Arabidopsis thaliana At4g08520 Coatomer subunit zeta-3

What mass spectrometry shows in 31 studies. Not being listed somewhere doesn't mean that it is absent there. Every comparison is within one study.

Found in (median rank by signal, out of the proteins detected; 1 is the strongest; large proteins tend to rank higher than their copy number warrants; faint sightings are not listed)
seed  no. 1700 of 7800 (1 study)
seedling  no. 1500 of 4200 (10 studies, middle half 1300 to 1700)
whole plant  no. 1700 of 4900 (3 studies, 1600 to 2400)
root  no. 1800 of 4800 (5 studies, 1000 to 2900)
shoot  no. 1700 of 4100 (2 studies, 1500 to 1900)
rosette  no. 2100 of 4600 (2 studies, 1700 to 2600)
leaf  no. 1900 of 3100 (6 studies, 1000 to 2600)
leaf epidermis (Arabidopsis thaliana with Fusarium graminearum)  no. 2200 of 3600 (1 study)
leaf epidermis  no. 2300 of 3700 (1 study)

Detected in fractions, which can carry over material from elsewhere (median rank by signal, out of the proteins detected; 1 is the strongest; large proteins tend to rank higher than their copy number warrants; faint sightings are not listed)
leaf, thylakoid membranes  no. 470 of 2000 (1 study)
cell suspension culture, soluble fraction  no. 1100 of 6000 (1 study)

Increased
var1-1 mutant vs wild type, under cold stress at 12 °C — whole Arabidopsis thaliana plants — 1.5-fold (n=3)

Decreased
24 h white light vs 0 h (etiolated) — whole seedlings of Arabidopsis thaliana Col-0 grown 3 days in the dark — 1.6-fold (n=3)
48 h white light vs 0 h (etiolated) — whole seedlings of Arabidopsis thaliana Col-0 grown 3 days in the dark — 3.6-fold (n=3)
72 h white light vs 0 h (etiolated) — whole seedlings of Arabidopsis thaliana Col-0 grown 3 days in the dark — 2.5-fold (n=3)
96 h white light vs 0 h (etiolated) — whole seedlings of Arabidopsis thaliana Col-0 grown 3 days in the dark — 2.6-fold (n=3)